Homo sapiens NLRP12 (NACHT, LRR and PYD domains-containing protein 12)

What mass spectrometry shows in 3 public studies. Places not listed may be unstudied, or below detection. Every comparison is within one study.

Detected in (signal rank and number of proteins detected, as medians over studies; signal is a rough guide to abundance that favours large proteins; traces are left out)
• bronchoalveolar lavage fluid (Homo sapiens with Severe acute respiratory syndrome coronavirus 2)  #94 of 720 (1 study)
• medulla oblongata  #1900 of 2900 (1 study)
• left atrium  #3600 of 5300 (1 study)